**VATP-P1 V-type proton ATPase 16 kDa proteolipid subunit, Oryza sativa [Q0IUB5]**

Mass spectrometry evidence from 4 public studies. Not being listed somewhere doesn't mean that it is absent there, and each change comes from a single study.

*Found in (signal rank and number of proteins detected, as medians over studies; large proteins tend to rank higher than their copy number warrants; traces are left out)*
* leaf — rank 1900 of 7000 (4 studies, 750 to 2900)
* seed — rank 1700 of 6000 (1 study)

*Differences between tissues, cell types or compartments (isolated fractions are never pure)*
* seed vs leaf [Oryza sativa]: 2-fold lower (n=3)